Title: Cbp53E (Calbindin-32) in Drosophila melanogaster

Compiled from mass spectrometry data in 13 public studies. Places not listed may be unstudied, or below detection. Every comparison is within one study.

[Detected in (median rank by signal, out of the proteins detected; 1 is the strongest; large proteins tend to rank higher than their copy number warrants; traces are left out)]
head	rank 210 of 4600 (4 studies, 120 to 740)
whole body	rank 670 of 3100 (3 studies, 220 to 750)
midgut	rank 810 of 2400 (1 study)
larva	rank 2500 of 5100 (2 studies, 2100 to 2900)
prepupa	rank 3100 of 6900 (1 study)

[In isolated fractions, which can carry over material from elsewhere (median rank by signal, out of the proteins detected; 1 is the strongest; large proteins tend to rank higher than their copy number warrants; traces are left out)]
brain, mitochondria	rank 300 of 2000 (1 study)

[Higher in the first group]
dissected guts of adult female Drosophila melanogaster | P. entomophila infection (16 h) vs uninfected | 1.7× (n=5)
indirect flight muscles of adult Drosophila melanogaster | salm knockdown vs wild type | 8.2× (n=2)

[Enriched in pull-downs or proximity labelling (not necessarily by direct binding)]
immunoprecipitates from synaptosome preparations of adult Drosophila melanogaster heads | anti-BRP immunoprecipitation vs IgG control | 10× (n=4)

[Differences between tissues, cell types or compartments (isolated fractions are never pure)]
Drosophila melanogaster | jump muscle vs flight muscle | 3.2× higher (n=2)